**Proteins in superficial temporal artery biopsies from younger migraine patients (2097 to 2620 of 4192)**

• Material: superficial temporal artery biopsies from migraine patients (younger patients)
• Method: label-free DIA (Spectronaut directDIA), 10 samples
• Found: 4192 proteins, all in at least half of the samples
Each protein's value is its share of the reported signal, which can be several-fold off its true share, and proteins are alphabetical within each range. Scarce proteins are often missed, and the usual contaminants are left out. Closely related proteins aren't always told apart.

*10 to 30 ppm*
Gene name	Protein
A0A2R8Y5R7	Epsilon-sarcoglycan
A0A6I8PIV6	Adhesion G protein-coupled receptor L2
A0A8I5KNW9	KN motif and ankyrin repeat domain-containing protein 1
A0A8I5KWQ7	FERM domain-containing protein
A0A8Q3SI46	Adenosine deaminase
ABAT	4-aminobutyrate aminotransferase, mitochondrial
ABCA6	ATP-binding cassette sub-family A member 6
ABCA9	ATP-binding cassette sub-family A member 9
ABCC9	ATP-binding cassette sub-family C member 9
ABHD14B	Putative protein-lysine deacylase ABHD14B
ABRAXAS2	BRISC complex subunit Abraxas 2
ACOX2	Peroxisomal acyl-coenzyme A oxidase 2
ACP6	Lysophosphatidic acid phosphatase type 6
ACSF2	Medium-chain acyl-CoA ligase ACSF2, mitochondrial
ACSL3	Fatty acid CoA ligase Acsl3
ACTN2	Alpha-actinin-2
ADSL	Adenylosuccinate lyase
AFM	Afamin
AGO3	Protein argonaute-3
AIF1L	Allograft inflammatory factor 1-like
ALDH1L1	Cytosolic 10-formyltetrahydrofolate dehydrogenase
ALDH3B1	Aldehyde dehydrogenase family 3 member B1
ALG10	Dol-P-Glc:Glc(2)Man(9)GlcNAc(2)-PP-Dol alpha-1,2-glucosyltransferase
ALG9	Alpha-1,2-mannosyltransferase ALG9
ALKBH7	Alpha-ketoglutarate-dependent dioxygenase alkB homolog 7, mitochondrial
ANO1	Anoctamin-1
ANTXR2	Anthrax toxin receptor 2
AP3D1	AP-3 complex subunit delta-1
APOC4	Apolipoprotein C-IV
ARFIP1	Arfaptin-1
ARHGEF1	Rho guanine nucleotide exchange factor 1
ARHGEF12	Rho guanine nucleotide exchange factor 12
ARSB	Arylsulfatase B
ATP11C	Phospholipid-transporting ATPase IG
ATP5IF1	ATPase inhibitor, mitochondrial
ATP6V1H	V-type proton ATPase subunit H
ATP9A	Probable phospholipid-transporting ATPase IIA
AVIL	Advillin
BAG2	BAG family molecular chaperone regulator 2
BCKDHB	2-oxoisovalerate dehydrogenase subunit beta, mitochondrial
BIN1	Myc box-dependent-interacting protein 1
BIN3	Bridging integrator 3
BNIP2	BCL2/adenovirus E1B 19 kDa protein-interacting protein 2
BPNT1	3'(2'),5'-bisphosphate nucleotidase 1
C1QB	Complement C1q subcomponent subunit B
C1QC	Complement C1q subcomponent subunit C
C1QTNF4	Complement C1q tumor necrosis factor-related protein 4
C4B	Complement C4-B
C7	Complement component C7
C8A	Complement component C8 alpha chain
C8B	Complement component C8 beta chain
CA4	Carbonic anhydrase 4
CAB39L	Calcium-binding protein 39-like
CACNA2D2	Voltage-dependent calcium channel subunit alpha-2/delta-2
CACYBP	Calcyclin-binding protein
CAD	Multifunctional protein CAD
CADM3	Cell adhesion molecule 3
CAMK1D	Calcium/calmodulin-dependent protein kinase type 1D
CAPZA1	F-actin-capping protein subunit alpha-1
CARM1	Histone-arginine methyltransferase CARM1
CASK	Peripheral plasma membrane protein CASK
CCDC127	Coiled-coil domain-containing protein 127
CCDC90B	Coiled-coil domain-containing protein 90B, mitochondrial
CCDC93	Coiled-coil domain-containing protein 93
CD14	Monocyte differentiation antigen CD14
CES2	Cocaine esterase
CFH	Complement factor H
CHDH	Choline dehydrogenase, mitochondrial
CHGB	Secretogranin-1
CLDN1	Claudin-1
CLEC3B	Tetranectin
CLTB	Clathrin light chain B
CNN3	Calponin-3
CNOT1	CCR4-NOT transcription complex subunit 1
CNPY3	Protein canopy homolog 3
CNRIP1	CB1 cannabinoid receptor-interacting protein 1
CNTFR	Ciliary neurotrophic factor receptor subunit alpha
CNTNAP1	Contactin-associated protein 1
COASY	Bifunctional coenzyme A synthase
COL4A5	Collagen alpha-5(IV) chain
COMMD3	COMM domain-containing protein 3
COPB1	Coatomer subunit beta
COPS5	COP9 signalosome complex subunit 5
COQ6	Ubiquinone biosynthesis monooxygenase COQ6, mitochondrial
CORO7	Coronin-7
COX19	Cytochrome c oxidase assembly protein COX19
COX20	Cytochrome c oxidase assembly protein COX20, mitochondrial
CPNE8	Copine-8
CPS1	Carbamoyl-phosphate synthase [ammonia], mitochondrial
CPVL	Probable serine carboxypeptidase CPVL
CRKL	Crk-like protein
CSK	Tyrosine-protein kinase CSK
CTPS2	CTP synthase 2
CTSB	Cathepsin B
CTSC	Dipeptidyl peptidase 1
CTTN	Src substrate cortactin
CUL1	Cullin-1
CUL5	Cullin-5
CYP2U1	Cytochrome P450 2U1
CYP7B1	Cytochrome P450 7B1
CYRIB	CYFIP-related Rac1 interactor B
CYSTM1	Cysteine-rich and transmembrane domain-containing protein 1
CZIB	CXXC motif containing zinc binding protein
DAAM2	Disheveled-associated activator of morphogenesis 2
DARS2	Aspartate--tRNA ligase, mitochondrial
DBN1	Drebrin
DBNL	Drebrin-like protein
DCLK1	Serine/threonine-protein kinase DCLK1
DCTN6	Dynactin subunit 6
DDX1	ATP-dependent RNA helicase DDX1
DDX39B	Spliceosome RNA helicase DDX39B
DDX60	Probable ATP-dependent RNA helicase DDX60
DECR2	Peroxisomal 2,4-dienoyl-CoA reductase [(3E)-enoyl-CoA-producing]
DERA	Deoxyribose-phosphate aldolase
DGUOK	Deoxyguanosine kinase, mitochondrial
DHH	Desert hedgehog protein
DHRS1	Dehydrogenase/reductase SDR family member 1
DHTKD1	2-oxoadipate dehydrogenase complex component E1
DHX9	ATP-dependent RNA helicase A
DIPK2A	Divergent protein kinase domain 2A
DLG1	Disks large homolog 1
DNAH2	Dynein axonemal heavy chain 2
DNAJB12	DnaJ homolog subfamily B member 12
DNAJB6	DnaJ homolog subfamily B member 6
DOCK11	Dedicator of cytokinesis protein 11
DOCK7	Dedicator of cytokinesis protein 7
DST	Dystonin
DYNC1LI1	Cytoplasmic dynein 1 light intermediate chain 1
ECM1	Extracellular matrix protein 1
ECSCR	Endothelial cell-specific chemotaxis regulator
EDNRA	Endothelin-1 receptor
EIF2S3/EIF2S3B	Eukaryotic translation initiation factor 2 subunit 3
EIF3I	Eukaryotic translation initiation factor 3 subunit I
EIF3J	Eukaryotic translation initiation factor 3 subunit J
EIF3K	Eukaryotic translation initiation factor 3 subunit K
EIF4E	Eukaryotic translation initiation factor 4E
EIF4G2	Eukaryotic translation initiation factor 4 gamma 2
EIF5	Eukaryotic translation initiation factor 5
ELMO1	Engulfment and cell motility protein 1
ELOC	Elongin-C
EMC3	ER membrane protein complex subunit 3
EML2	Echinoderm microtubule-associated protein-like 2
EML3	Echinoderm microtubule-associated protein-like 3
EML4	Echinoderm microtubule-associated protein-like 4
EOGT	EGF domain-specific O-linked N-acetylglucosamine transferase
EPB41L1	Band 4.1-like protein 1
EPN1	Epsin-1
EPRS1	Bifunctional glutamate/proline--tRNA ligase
EPS15L1	Epidermal growth factor receptor substrate 15-like 1
EPX	Eosinophil peroxidase
ERC1	ELKS/Rab6-interacting/CAST family member 1
ERGIC3	Endoplasmic reticulum-Golgi intermediate compartment protein 3
ETF1	Eukaryotic peptide chain release factor subunit 1
EXOC1	Exocyst complex component 1
EXOC3	Exocyst complex component 3
EZR	Ezrin
F5H5P2	2-oxoisovalerate dehydrogenase subunit alpha
FABP5	Fatty acid-binding protein 5
FAM120A	Constitutive coactivator of PPAR-gamma-like protein 1
FAM162B	Protein FAM162B
FAM180A	Protein FAM180A
FAM20B	Glycosaminoglycan xylosylkinase
FAM98B	Protein FAM98B
FAP	Prolyl endopeptidase FAP
FCER1G	High affinity immunoglobulin epsilon receptor subunit gamma
FDPS	Farnesyl pyrophosphate synthase
FHOD1	FH1/FH2 domain-containing protein 1
FKBP11	Peptidyl-prolyl cis-trans isomerase FKBP11
FKBP8	Peptidyl-prolyl cis-trans isomerase FKBP8
FMNL2	Formin-like protein 2
FMNL3	Formin-like protein 3
FNTA	Protein farnesyltransferase/geranylgeranyltransferase type-1 subunit alpha
FOXRED1	FAD-dependent oxidoreductase domain-containing protein 1
FRY	Protein furry homolog
FUCA2	Plasma alpha-L-fucosidase
FUS/TAF15	RNA-binding protein FUS
FYN	Tyrosine-protein kinase Fyn
GAL3ST4	Galactose-3-O-sulfotransferase 4
GALC	Galactocerebrosidase
GALK1	Galactokinase
GART	Trifunctional purine biosynthetic protein adenosine-3
GASK1B	Golgi-associated kinase 1B
GBP2	Guanylate-binding protein 2
GC	Vitamin D-binding protein
GDAP1	Ganglioside-induced differentiation-associated protein 1
GDE1	Glycerophosphodiester phosphodiesterase 1
GFUS	GDP-L-fucose synthase
GLA	Alpha-galactosidase A
GLB1	Beta-galactosidase
GMPPA	Mannose-1-phosphate guanylyltransferase regulatory subunit alpha
GMPPB	Mannose-1-phosphate guanylyltransferase catalytic subunit beta
GNA12	Guanine nucleotide-binding protein subunit alpha-12
GNG11	Guanine nucleotide-binding protein G(I)/G(S)/G(O) subunit gamma-11
GNG2	Guanine nucleotide-binding protein G(I)/G(S)/G(O) subunit gamma-2
GOLIM4	Golgi integral membrane protein 4
GPC4	Glypican-4
GRID1	Glutamate receptor ionotropic, delta-1
GSTM5	Glutathione S-transferase Mu 5
GSTT1	Glutathione S-transferase theta-1
GTPBP3	5-taurinomethyluridine-[tRNA] synthase subunit GTPB3, mitochondrial
GTPBP6	Putative GTP-binding protein 6
GUF1	Translation factor GUF1, mitochondrial
GYPA	Glycophorin-A
GYPC	Glycophorin-C
H0YIV9	Glu-AdT subunit C
H3-3A	Histone H3.3
HACD2	Very-long-chain (3R)-3-hydroxyacyl-CoA dehydratase 2
HAX1	HCLS1-associated protein X-1
HEBP2	Heme-binding protein 2
HGSNAT	Heparan-alpha-glucosaminide N-acetyltransferase
HIGD1A	HIG1 domain family member 1A, mitochondrial
HIP1	Huntingtin-interacting protein 1
HLA-F	HLA class I histocompatibility antigen, alpha chain F
HMCN1	Hemicentin-1
HNRNPA2B1	Heterogeneous nuclear ribonucleoproteins A2/B1
HOGA1	4-hydroxy-2-oxoglutarate aldolase, mitochondrial
HPSE	Heparanase
HSCB	Iron-sulfur cluster co-chaperone protein HscB
HSDL1	Inactive hydroxysteroid dehydrogenase-like protein 1
HSPH1	Heat shock protein 105 kDa
HYCC1	Hyccin
IAH1	Isoamyl acetate-hydrolyzing esterase 1 homolog
IGFBP3	Insulin-like growth factor-binding protein 3
IGFBP7	Insulin-like growth factor-binding protein 7
IGKV2D-24/IGKV2-24	Probable non-functional immunoglobulin kappa variable 2D-24
IGLV3-25/IGLV3-27	Immunoglobulin lambda variable 3-25
IGSF1	Immunoglobulin superfamily member 1
IL17D	Interleukin-17D
IL6ST	Interleukin-6 receptor subunit beta
IMPA1	Inositol monophosphatase 1
INF2	Inverted formin-2
IQSEC2	IQ motif and SEC7 domain-containing protein 2
ISCA1	Iron-sulfur cluster assembly 1 homolog, mitochondrial
ISOC1	Isochorismatase domain-containing protein 1
ITFG1	T-cell immunomodulatory protein
ITGA11	Integrin alpha-11
ITM2A	Integral membrane protein 2A
ITM2B	Integral membrane protein 2B
KBTBD11	Kelch repeat and BTB domain-containing protein 11
KCNMB1	Calcium-activated potassium channel subunit beta-1
KIAA1671	Uncharacterized protein KIAA1671
KIF13B	Kinesin-like protein KIF13B
KIRREL1	Kin of IRRE-like protein 1
L1CAM	Neural cell adhesion molecule L1
LAMTOR1	Ragulator complex protein LAMTOR1
LAMTOR2	Ragulator complex protein LAMTOR2
LARS1	Leucine--tRNA ligase, cytoplasmic
LDAH	Lipid droplet-associated hydrolase
LEFTY2	Left-right determination factor 2
LIPA	Lysosomal acid lipase/cholesteryl ester hydrolase
LMCD1	LIM and cysteine-rich domains protein 1
LOXL1	Lysyl oxidase homolog 1
LPGAT1	Acyl-CoA:lysophosphatidylglycerol acyltransferase 1
LRRC8A	Volume-regulated anion channel subunit LRRC8A
LTBP4	Latent-transforming growth factor beta-binding protein 4
LYRM9	LYR motif-containing protein 9
LZIC	Protein LZIC
MACF1	Microtubule-actin cross-linking factor 1, isoforms 1/2/3/4/5
MAG	Myelin-associated glycoprotein
MAGED2	Melanoma-associated antigen D2
MAN2A1	Alpha-mannosidase 2
MAN2B1	Lysosomal alpha-mannosidase
MAN2B2	Epididymis-specific alpha-mannosidase
MANF	Mesencephalic astrocyte-derived neurotrophic factor
MAP1S	Microtubule-associated protein 1S
MAT2B	Methionine adenosyltransferase 2 subunit beta
MATN2	Matrilin-2
MBOAT2	Membrane-bound glycerophospholipid O-acyltransferase 2
MCAT	Malonyl-CoA-acyl carrier protein transacylase, mitochondrial
ME1	NADP-dependent malic enzyme
MECP2	Methyl-CpG-binding protein 2
MEST	Mesoderm-specific transcript homolog protein
METAP1	Methionine aminopeptidase 1
METRNL	Meteorin-like protein
MFSD1	Lysosomal dipeptide transporter MFSD1
MGLL	Monoglyceride lipase
MIA3	Transport and Golgi organization protein 1 homolog
MICAL1	[F-actin]-monooxygenase MICAL1
MICAL2	[F-actin]-monooxygenase MICAL2
MICU2	Calcium uptake protein 2, mitochondrial
MPZL2	Myelin protein zero-like protein 2
MRPL21	Large ribosomal subunit protein bL21m
MRPL23	Large ribosomal subunit protein uL23m
MRPL28	Large ribosomal subunit protein bL28m
MRPL4	Large ribosomal subunit protein uL4m
MRPL44	Large ribosomal subunit protein mL44
MRPL46	Large ribosomal subunit protein mL46
MRPS15	Small ribosomal subunit protein uS15m
MRPS31	Small ribosomal subunit protein mS31
MRPS35	Small ribosomal subunit protein mS35
MRPS5	Small ribosomal subunit protein uS5m
MRPS9	Small ribosomal subunit protein uS9m
MT-CO3	Cytochrome c oxidase subunit 3
MTFMT	Methionyl-tRNA formyltransferase, mitochondrial
MTHFD1	C-1-tetrahydrofolate synthase, cytoplasmic
MTHFD2	Bifunctional methylenetetrahydrofolate dehydrogenase/cyclohydrolase, mitochondrial
MTOR	Serine/threonine-protein kinase mTOR
MTX3	Metaxin-3
MUL1	Mitochondrial ubiquitin ligase activator of NFKB 1
MVD	Diphosphomevalonate decarboxylase
MXRA7	Matrix-remodeling-associated protein 7
MYBPC2	Myosin-binding protein C, fast-type
MYL4	Myosin light chain 4
MYO1E	Unconventional myosin-Ie
NAALADL2	Inactive N-acetylated-alpha-linked acidic dipeptidase-like protein 2
NAMPT	Nicotinamide phosphoribosyltransferase
NAP1L4	Nucleosome assembly protein 1-like 4
NAPG	Gamma-soluble NSF attachment protein
NBEAL2	Neurobeachin-like protein 2
NDUFAB1	Acyl carrier protein, mitochondrial
NDUFAF5	Arginine-hydroxylase NDUFAF5, mitochondrial
NDUFC1	NADH dehydrogenase [ubiquinone] 1 subunit C1, mitochondrial
NEGR1	Neuronal growth regulator 1
NEK7	Serine/threonine-protein kinase Nek7
NEK9	Serine/threonine-protein kinase Nek9
NEXN	Nexilin
NFKB1	Nuclear factor NF-kappa-B p105 subunit
NHERF2	Na(+)/H(+) exchange regulatory cofactor NHE-RF2
NNMT	Nicotinamide N-methyltransferase
NOTCH2	Neurogenic locus notch homolog protein 2
NRIP2	Nuclear receptor-interacting protein 2
NRP1	Neuropilin-1
NSUN2	RNA cytosine C(5)-methyltransferase NSUN2
NT5C2	Cytosolic purine 5'-nucleotidase
NTPCR	Cancer-related nucleoside-triphosphatase
NUDT9	ADP-ribose pyrophosphatase, mitochondrial
OPCML	Opioid-binding protein/cell adhesion molecule
P4HA2	Prolyl 4-hydroxylase subunit alpha-2
PAICS	Bifunctional phosphoribosylaminoimidazole carboxylase/phosphoribosylaminoimidazole succinocarboxamide synthetase
PAIP1	Polyadenylate-binding protein-interacting protein 1
PAK2	Serine/threonine-protein kinase PAK 2
PARP4	Protein mono-ADP-ribosyltransferase PARP4
PCYT1A/PCYT1B	Choline-phosphate cytidylyltransferase A
PDCD5	Programmed cell death protein 5
PDLIM1	PDZ and LIM domain protein 1
PEX11B	Peroxisomal membrane protein 11B
PFDN2	Prefoldin subunit 2
PGM2	Phosphopentomutase
PHLDB1	Pleckstrin homology-like domain family B member 1
PI4KA	Phosphatidylinositol 4-kinase alpha
PICALM	Phosphatidylinositol-binding clathrin assembly protein
PID1	PTB-containing, cubilin and LRP1-interacting protein
PIP4P2	Type 2 phosphatidylinositol 4,5-bisphosphate 4-phosphatase
PKLR	Pyruvate kinase PKLR
PLA2G4C	Cytosolic phospholipase A2 gamma
PLBD1	Phospholipase B-like 1
PLBD2	Putative phospholipase B-like 2
PLD3	5'-3' exonuclease PLD3
PLIN3	Perilipin-3
PLIN4	Perilipin-4
PNPLA6	Patatin-like phospholipase domain-containing protein 6
PNPO	Pyridoxine-5'-phosphate oxidase
PPL	Periplakin
PPM1A	Protein phosphatase 1A
PPP1CC	Serine/threonine-protein phosphatase PP1-gamma catalytic subunit
PPP2R5C	Serine/threonine-protein phosphatase 2A 56 kDa regulatory subunit gamma isoform
PPP2R5D	Serine/threonine-protein phosphatase 2A 56 kDa regulatory subunit delta isoform
PPP2R5E	Serine/threonine-protein phosphatase 2A 56 kDa regulatory subunit epsilon isoform
PROS1	Vitamin K-dependent protein S
PRPF8	Pre-mRNA-processing-splicing factor 8
PRPS1	Ribose-phosphate pyrophosphokinase 1
PSMC4	26S proteasome regulatory subunit 6B
PTDSS1	Phosphatidylserine synthase 1
PTGR1	Prostaglandin reductase 1
PTGR3	Prostaglandin reductase 3
PTK2	Focal adhesion kinase 1
PTPMT1	Phosphatidylglycerophosphatase and protein-tyrosine phosphatase 1
PTPN11	Tyrosine-protein phosphatase non-receptor type 11
PTPRA	Receptor-type tyrosine-protein phosphatase alpha
PTPRG	Receptor-type tyrosine-protein phosphatase gamma
PTPRM	Receptor-type tyrosine-protein phosphatase mu
PXDN	Peroxidasin homolog
QARS1	Glutamine--tRNA ligase
QTRT1	Queuine tRNA-ribosyltransferase catalytic subunit 1
RAB13	Ras-related protein Rab-13
RAB4A	Ras-related protein Rab-4A
RAB8B	Ras-related protein Rab-8B
RAB9A	Ras-related protein Rab-9A
RAF1	RAF proto-oncogene serine/threonine-protein kinase
RALY	RNA-binding protein Raly
RARS1	Arginine--tRNA ligase, cytoplasmic
RARS2	Probable arginine--tRNA ligase, mitochondrial
RASGRP2	RAS guanyl-releasing protein 2
RASIP1	Ras-interacting protein 1
RCN2	Reticulocalbin-2
RHEB	GTP-binding protein Rheb
RIC8A	Chaperone Ric-8A
RNF170	E3 ubiquitin-protein ligase RNF170
ROCK1	Rho-associated protein kinase 1
RPIA	Ribose-5-phosphate isomerase
RPL17	Large ribosomal subunit protein uL22
RPL27	Large ribosomal subunit protein eL27
RPL34	Large ribosomal subunit protein eL34
RPL35	Large ribosomal subunit protein uL29
RPL9	Large ribosomal subunit protein uL6
RPS27L	Ribosomal protein eS27-like
RPS3A	Small ribosomal subunit protein eS1
RPS5	Small ribosomal subunit protein uS7
RTCA	RNA 3'-terminal phosphate cyclase
RTRAF	RNA transcription, translation and transport factor protein
RYR2	Ryanodine receptor 2
S100B	Protein S100-B
SAE1	SUMO-activating enzyme subunit 1
SARM1	NAD(+) hydrolase SARM1
SARS1	Serine--tRNA ligase, cytoplasmic
SCAMP1	Secretory carrier-associated membrane protein 1
SCN7A	Sodium channel protein type 7 subunit alpha
SDC2	Syndecan-2
SDF2L1	Stromal cell-derived factor 2-like protein 1
SDHC	Succinate dehydrogenase cytochrome b560 subunit, mitochondrial
SEC23IP	SEC23-interacting protein
SEC63	Translocation protein SEC63 homolog
SEMA3C	Semaphorin-3C
SERAC1	Protein SERAC1
SERINC1	Serine incorporator 1
SERPINB6	Serpin B6
SERPINB9	Serpin B9
SERPINC1	Antithrombin-III
SERPINF1	Pigment epithelium-derived factor
SERPINF2	Alpha-2-antiplasmin
SF3A3	Splicing factor 3A subunit 3
SF3B3	Splicing factor 3B subunit 3
SFXN2	Sideroflexin-2
SGCG	Gamma-sarcoglycan
SGTA	Small glutamine-rich tetratricopeptide repeat-containing protein alpha
SH3BGRL2	SH3 domain-binding glutamic acid-rich-like protein 2
SH3GL1	Endophilin-A2
SIAE	Sialate O-acetylesterase
SKAP2	Src kinase-associated phosphoprotein 2
SKIC3	Superkiller complex protein 3
SLC12A2	Solute carrier family 12 member 2
SLC17A5	Sialin
SLC25A23	Mitochondrial adenyl nucleotide antiporter SLC25A23
SLC25A25	Mitochondrial adenyl nucleotide antiporter SLC25A25
SLC25A42	Mitochondrial coenzyme A transporter SLC25A42
SLC25A46	Mitochondrial outer membrane protein SLC25A46
SLC27A1	Long-chain fatty acid transport protein 1
SLC2A3	Solute carrier family 2, facilitated glucose transporter member 3
SLC6A6	Sodium- and chloride-dependent taurine transporter
SLC9A1	Sodium/hydrogen exchanger 1
SLC9A6	Sodium/hydrogen exchanger 6
SLIT3	Slit homolog 3 protein
SMIM12	Small integral membrane protein 12
SNRPD2	Small nuclear ribonucleoprotein Sm D2
SNTA1	Alpha-1-syntrophin
SNX12	Sorting nexin-12
SNX27	Sorting nexin-27
SON	Protein SON
SORBS1	Sorbin and SH3 domain-containing protein 1
SORBS2	Sorbin and SH3 domain-containing protein 2
SPAG9	C-Jun-amino-terminal kinase-interacting protein 4
SPARC	SPARC
SPON1	Spondin-1
SPPL2B	Signal peptide peptidase-like 2B
SPTLC1	Serine palmitoyltransferase 1
SRSF3	Serine/arginine-rich splicing factor 3
SSH3	Protein phosphatase Slingshot homolog 3
STAT5B	Signal transducer and activator of transcription 5B
STAT6	Signal transducer and activator of transcription 6
STK38L	Serine/threonine-protein kinase 38-like
STMN1	Stathmin
STX1B	Syntaxin-1B
STX2	Syntaxin-2
STX7	Syntaxin-7
STXBP2	Syntaxin-binding protein 2
SYNJ2BP-COX16	Cytochrome c oxidase assembly protein COX16 homolog, mitochondrial
SYNM	Synemin
TACC1	Transforming acidic coiled-coil-containing protein 1
TBC1D17	TBC1 domain family member 17
TBXA2R	Thromboxane A2 receptor
TECR	Very-long-chain enoyl-CoA reductase
TH	Tyrosine 3-monooxygenase
THNSL1	Threonine synthase-like 1
THSD4	Thrombospondin type-1 domain-containing protein 4
TIMP2	Metalloproteinase inhibitor 2
TIPRL	TIP41-like protein
TJP1	Tight junction protein 1
TK2	Thymidine kinase 2, mitochondrial
TMEM11	Transmembrane protein 11, mitochondrial
TMEM165	Putative divalent cation/proton antiporter TMEM165
TMEM245	Transmembrane protein 245
TMEM50A	Transmembrane protein 50A
TMEM50B	Transmembrane protein 50B
TMOD3	Tropomodulin-3
TNFAIP2	Tumor necrosis factor alpha-induced protein 2
TNKS1BP1	182 kDa tankyrase-1-binding protein
TNPO2	Transportin-2
TOLLIP	Toll-interacting protein
TOMM40L	Mitochondrial import receptor subunit TOM40B
TOR1B	Torsin-1B
TOR3A	Torsin-3A
TP53I3	Quinone oxidoreductase PIG3
TPBG	Trophoblast glycoprotein
TPPP3	Tubulin polymerization-promoting protein family member 3
TPT1	Translationally-controlled tumor protein
TRAF6	TNF receptor-associated factor 6
TRAPPC4	Trafficking protein particle complex subunit 4
TRIOBP	TRIO and F-actin-binding protein
TTC7B	Tetratricopeptide repeat protein 7B
TTLL12	Tubulin--tyrosine ligase-like protein 12
TUBGCP2	Gamma-tubulin complex component 2
TWF1	Twinfilin-1
TWF2	Twinfilin-2
UBE2I	SUMO-conjugating enzyme UBC9
UBE2M	NEDD8-conjugating enzyme Ubc12
UBE2Z	Ubiquitin-conjugating enzyme E2 Z
UFL1	E3 UFM1-protein ligase 1
UNC13D	Protein unc-13 homolog D
UPF1	Regulator of nonsense transcripts 1
UQCR10	Cytochrome b-c1 complex subunit 9
USP9Y	Ubiquitin carboxyl-terminal hydrolase 9Y
VAMP7	Vesicle-associated membrane protein 7
VAT1L	Synaptic vesicle membrane protein VAT-1 homolog-like
VPS28	Vacuolar protein sorting-associated protein 28 homolog
VWA1	von Willebrand factor A domain-containing protein 1
VWA8	von Willebrand factor A domain-containing protein 8
WASF2	Actin-binding protein WASF2
WASHC4	WASH complex subunit 4
WDR44	WD repeat-containing protein 44
WLS	Protein wntless homolog
YARS1	Tyrosine--tRNA ligase, cytoplasmic
YBX3	Y-box-binding protein 3
YTHDC2	3'-5' RNA helicase YTHDC2
ZMPSTE24	CAAX prenyl protease 1 homolog